Ahctf1, Protein ELYS, Mus musculus [Q8CJF7] (entries 1 to 189 of 379)

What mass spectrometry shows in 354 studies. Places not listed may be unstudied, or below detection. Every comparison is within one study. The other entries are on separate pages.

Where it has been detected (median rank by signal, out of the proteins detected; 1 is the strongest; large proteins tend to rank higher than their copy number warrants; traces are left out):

- cortical GFP-negative cells [rank 250 of 4700 (1 study)]
- colon epithelium (Mus musculus with Citrobacter rodentium) [rank 400 of 6300 (1 study)]
- ML-1 cells [rank 540 of 7000 (1 study)]
- B16-F10 cells [rank 560 of 7400 (1 study)]
- lymph node T cells [rank 600 of 7000 (1 study)]
- activated CD4+ T cells [rank 530 of 4600 (2 studies, 530 to 540)]
- MH22a cells [rank 670 of 6300 (1 study)]
- embryo head [rank 750 of 7400 (1 study)]
- LLC cells [rank 710 of 5500 (1 study)]
- glomeruli [rank 1000 of 9700 (1 study)]
- blood progenitor cells [rank 940 of 8300 (1 study)]
- sperm [rank 570 of 2700 (1 study)]
- spermatogonia [rank 890 of 5900 (2 studies, 710 to 1100)]
- retinal progenitor cells [rank 800 of 4700 (1 study)]
- anterior presomitic mesoderm [rank 1000 of 7500 (1 study)]
- Th2 cells [rank 1000 of 7200 (2 studies, 910 to 1200)]
- E0771 cells [rank 950 of 6000 (1 study)]
- hepatoma cells [rank 1200 of 8600 (1 study)]
- posterior presomitic mesoderm [rank 1100 of 7400 (1 study)]
- spleen B cells [rank 1000 of 5900 (2 studies, 920 to 1100)]
- N9 microglia [rank 1100 of 6300 (1 study)]
- somites [rank 1200 of 7500 (1 study)]
- activated B cells [rank 1200 of 7800 (2 studies, 970 to 1500)]
- head [rank 1100 of 5800 (1 study)]
- NSC-34 cells [rank 1200 of 6300 (1 study)]
- muscle satellite cells [rank 770 of 2700 (1 study)]
- naive CD8+ T cells [rank 1000 of 4700 (2 studies, 930 to 1100)]
- MutuDC cells [rank 1200 of 6400 (1 study)]
- preCFU-E bone marrow progenitors [rank 1000 of 4400 (1 study)]
- small intestine epithelium [rank 1100 of 4900 (1 study)]
- colon epithelial cells [rank 1200 of 5800 (4 studies, 580 to 2500)]
- embryonic stem cells [rank 1100 of 5000 (22 studies, middle half 960 to 1600)]
- Neuro-2a cells [rank 1300 of 6900 (3 studies, 690 to 1700)]
- gastruloids [rank 1100 of 5000 (1 study)]
- T cells [rank 1200 of 6100 (3 studies, 660 to 2500)]
- forebrain excitatory neurons [rank 1100 of 4700 (1 study)]
- MEF cells [rank 1200 of 5100 (1 study)]
- naive CD4+ T cells [rank 1000 of 3800 (3 studies, 930 to 1500)]
- CLU177 cells [rank 1100 of 4100 (1 study)]
- MIN6 cells [rank 1600 of 8300 (1 study)]
- Th17 cells [rank 1200 of 4600 (2 studies, 260 to 2100)]
- cytotoxic T cells [rank 1400 of 6600 (5 studies, 1300 to 1600)]
- Ba/F3 cells [rank 1300 of 5300 (2 studies, 1100 to 1400)]
- preMegE bone marrow progenitors [rank 1200 of 4200 (1 study)]
- spermatocytes [rank 1600 of 7000 (1 study)]
- B cells [rank 1500 of 6000 (3 studies, 320 to 1700)]
- IMG microglial cells [rank 1800 of 7700 (2 studies, 1700 to 1800)]
- T-cell blasts [rank 1300 of 4100 (1 study)]
- CD4+ T cells [rank 1600 of 6600 (8 studies, middle half 810 to 2400)]
- induced regulatory T cells [rank 1200 of 3800 (1 study)]
- neural stem cells [rank 1200 of 3600 (2 studies, 650 to 1800)]
- forebrain [rank 1800 of 7600 (1 study)]
- aorta [rank 1500 of 4800 (1 study)]
- bone marrow pro/pre-B cells [rank 1400 of 4200 (1 study)]
- epididymal white adipose tissue [rank 1800 of 6700 (2 studies, 910 to 2800)]
- hepatocytes [rank 1600 of 5300 (4 studies, 540 to 2600)]
- tenocytes [rank 1800 of 6200 (1 study)]
- pluripotent stem cells [rank 1900 of 7000 (1 study)]
- cortical astrocytes [rank 1900 of 6500 (1 study)]
- pancreas [rank 2000 of 7400 (2 studies, 530 to 3500)]
- fibroblasts [rank 1900 of 6400 (2 studies, 1400 to 2400)]
- lung neutrophils [rank 1500 of 4000 (2 studies, 1000 to 2000)]
- CGR8 cells [rank 1900 of 6000 (1 study)]
- LM3 cells [rank 1900 of 5800 (1 study)]
- muscle stem cells [rank 1900 of 5900 (2 studies, 1700 to 2100)]
- CD8+ T cells [rank 2000 of 6600 (13 studies, middle half 1200 to 2600)]
- NIH-3T3 cells [rank 2000 of 6200 (4 studies, 1100 to 2400)]
- astrocytes [rank 2100 of 6800 (2 studies, 270 to 3900)]
- fetal liver HSPCs [rank 1600 of 3800 (1 study)]
- blood basophils [rank 1600 of 3700 (1 study)]
- cortical neurons (Mus musculus with West Nile virus) [rank 1800 of 4800 (1 study)]
- peritoneal exudate cells [rank 1800 of 4700 (1 study)]
- Hoxb8 progenitor cells [rank 1800 of 4800 (1 study)]
- liver endothelial cells [rank 1700 of 4100 (1 study)]
- tendon [rank 1600 of 3600 (1 study)]
- embryonic fibroblasts [rank 2200 of 6400 (17 studies, middle half 2000 to 2700)]
- lineage-negative bone marrow cells [rank 1700 of 4000 (1 study)]
- AML cells [rank 2000 of 5600 (1 study)]
- glomerular endothelial cells [rank 1700 of 4000 (1 study)]
- embryo [rank 2000 of 5400 (2 studies, 920 to 3100)]
- spinal cord macrophages [rank 2600 of 8400 (1 study)]
- intestinal crypts [rank 1700 of 3800 (2 studies, 1300 to 2200)]
- blastocyst [rank 1900 of 4400 (3 studies, 1500 to 2200)]
- mast cells [rank 2400 of 6600 (1 study)]
- J774A.1 cells [rank 2200 of 5900 (1 study)]
- natural killer cells [rank 2000 of 4600 (2 studies, 1200 to 2800)]
- spinal cord stem cell cultures [rank 2000 of 4900 (1 study)]
- pre-B cells [rank 1600 of 3100 (1 study)]
- intestine [rank 2600 of 7600 (3 studies, 2100 to 4600)]
- microglia [rank 2400 of 6300 (7 studies, 1400 to 3500)]
- BMA3.1A7 cells [rank 2200 of 5500 (1 study)]
- B16 cells [rank 2200 of 5600 (1 study)]
- spleen [rank 2700 of 8100 (7 studies, 1500 to 4700)]
- liver sinusoidal endothelial cells [rank 2400 of 6500 (1 study)]
- nucleus pulposus [rank 2000 of 4300 (1 study)]
- thymus [rank 2700 of 7900 (2 studies, 2600 to 2800)]
- lung adenocarcinoma cells [rank 2300 of 5500 (1 study)]
- Pfa1 cells [rank 1900 of 4100 (1 study)]
- ileum [rank 2400 of 6100 (1 study)]
- AML12 cells [rank 2000 of 4100 (3 studies, 1300 to 2800)]
- striatum [rank 2800 of 8300 (2 studies, 2300 to 3300)]
- lung fibroblasts [rank 2600 of 7100 (1 study)]
- primary myoblasts [rank 2200 of 5000 (2 studies, 1200 to 3200)]
- peritoneal mast cells [rank 2100 of 4700 (1 study)]
- intestinal organoids [rank 2300 of 5300 (2 studies, 1700 to 2900)]
- round spermatids [rank 2600 of 7000 (1 study)]
- spinal cord neural stem cells [rank 2300 of 5400 (1 study)]
- podocytes [rank 2300 of 5500 (2 studies, 2300 to 2400)]
- brown adipose tissue [rank 2500 of 6000 (4 studies, 1600 to 4800)]
- neocortex [rank 2300 of 5100 (1 study)]
- neuroblastoma tumor [rank 2900 of 8200 (2 studies, 2600 to 3200)]
- inhibitory forebrain neurons [rank 2000 of 3800 (1 study)]
- bone marrow inflammatory monocytes [rank 2600 of 6700 (1 study)]
- C2C12 cells [rank 2500 of 6100 (2 studies, 2300 to 2700)]
- bone marrow [rank 2500 of 5800 (2 studies, 1800 to 3200)]
- femur [rank 2600 of 6200 (1 study)]
- pancreatic islets [rank 3000 of 8400 (3 studies, 2600 to 3900)]
- cortical neurons [rank 2500 of 5500 (5 studies, 250 to 3800)]
- mesangial cells [rank 2000 of 3500 (1 study)]
- proximal colon [rank 2600 of 5900 (1 study)]
- mIMCD-3 cells [rank 2400 of 5100 (2 studies, 990 to 3800)]
- dorsal root ganglion [rank 3100 of 8800 (2 studies, 1800 to 4500)]
- marginal zone B cells [rank 2400 of 4900 (1 study)]
- distal colon [rank 2600 of 6000 (1 study)]
- brain endothelial cells [rank 2700 of 6400 (2 studies, 1800 to 3600)]
- splenic marginal zone B cells [rank 2400 of 4900 (1 study)]
- immortalized bone marrow-derived macrophages [rank 2600 of 5700 (2 studies, 2400 to 2700)]
- retina [rank 2600 of 5800 (3 studies, 1900 to 2700)]
- cardiac outflow tract [rank 2700 of 6200 (1 study)]
- Paneth cells (Mus musculus with Salmonella enterica) [rank 2300 of 4600 (1 study)]
- Hoxb8-FL cells [rank 1800 of 2600 (1 study)]
- γδT17 cells [rank 2700 of 6100 (1 study)]
- Y1 cells [rank 2000 of 3400 (1 study)]
- bEnd.3 cells [rank 2600 of 5600 (1 study)]
- brain [rank 3100 of 7800 (5 studies, 2600 to 4400)]
- diaphragm [rank 2700 of 6100 (1 study)]
- Paneth cells [rank 2400 of 4600 (1 study)]
- late 1-cell embryo [rank 2600 of 5200 (2 studies, 2400 to 2800)]
- forearm bone [rank 2900 of 6400 (1 study)]
- Hepa 1-6 cells [rank 3200 of 7800 (1 study)]
- BV-2 cells [rank 2900 of 6200 (3 studies, 1200 to 4100)]
- pancreatic cancer cells [rank 3100 of 7100 (1 study)]
- bone marrow neutrophils [rank 2400 of 4100 (2 studies, 1900 to 2800)]
- thoracic aorta [rank 3300 of 7900 (1 study)]
- heart [rank 3100 of 6800 (2 studies, 2600 to 3500)]
- adipose tissue [rank 3000 of 6500 (1 study)]
- pelvis [rank 2900 of 6100 (1 study)]
- paw skin [rank 3100 of 6900 (2 studies, 2700 to 3500)]
- kidney tubules [rank 2900 of 6100 (2 studies, 2800 to 3000)]
- bone marrow-derived macrophages [rank 3000 of 6300 (5 studies, 1600 to 4400)]
- macrophages [rank 2800 of 5500 (2 studies, 2200 to 3500)]
- liver [rank 3000 of 6200 (35 studies, middle half 1900 to 3600)]
- cancer-associated fibroblasts [rank 2900 of 5500 (1 study)]
- kidney medullary cells [rank 2500 of 4200 (1 study)]
- lung [rank 3400 of 7400 (8 studies, middle half 3000 to 4600)]
- MII oocytes [rank 2900 of 5200 (2 studies, 2700 to 3100)]
- kidney [rank 3300 of 6600 (9 studies, middle half 2200 to 4100)]
- gastric epithelial cells [rank 2600 of 4400 (1 study)]
- jejunum [rank 3600 of 7600 (2 studies, 2900 to 4200)]
- splenic red pulp macrophages [rank 3300 of 6400 (1 study)]
- RAW264.7 cells [rank 3000 of 5300 (3 studies, 2100 to 3200)]
- GT1-7 cells [rank 2700 of 4200 (1 study)]
- bone marrow monocytes [rank 2600 of 4100 (1 study)]
- pancreatic cancer organoids [rank 3000 of 5100 (1 study)]
- late 2-cell embryo [rank 3000 of 5200 (2 studies, 2800 to 3300)]
- Hoxb8-derived macrophages [rank 3100 of 5100 (2 studies, 2100 to 4000)]
- hematopoietic progenitor cells [rank 3500 of 6600 (1 study)]
- glomerulus [rank 3400 of 6200 (4 studies, 1600 to 4100)]
- calvarial osteoblasts [rank 3100 of 4800 (1 study)]
- intestinal epithelial cells [rank 3800 of 7300 (1 study)]
- testis [rank 3800 of 7200 (3 studies, 1800 to 5700)]
- peritoneal macrophages [rank 3700 of 6800 (1 study)]
- primary neurons [rank 4300 of 9200 (1 study)]
- preosteoclasts [rank 3500 of 5600 (1 study)]
- heart left ventricle [rank 3400 of 5100 (1 study)]
- blood myeloid cells [rank 3700 of 6000 (1 study)]
- cerebellum [rank 4000 of 6900 (3 studies, 3200 to 4600)]
- stomach [rank 4400 of 8000 (2 studies, 3400 to 5300)]
- ovary [rank 4200 of 6900 (2 studies, 3400 to 5000)]
- prefrontal cortex [rank 4300 of 6400 (1 study)]
- mini-oocytes [rank 4200 of 6000 (1 study)]
- subcutaneous adipose tissue [rank 5200 of 8700 (1 study)]
- colon [rank 5300 of 8800 (3 studies, 4200 to 5600)]
- visceral adipose tissue [rank 5300 of 8700 (1 study)]
- kidney glomerulus [rank 5300 of 8800 (1 study)]
- gonadal white adipocytes [rank 5100 of 7600 (1 study)]
- thalamus [rank 6100 of 8800 (1 study)]

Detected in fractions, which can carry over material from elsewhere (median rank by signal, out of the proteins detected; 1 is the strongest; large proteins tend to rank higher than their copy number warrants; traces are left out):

- forebrain excitatory neurons, nucleus [rank 160 of 2100 (1 study)]
- embryonic stem cells, chromatin [rank 200 of 3400 (6 studies, 120 to 320)]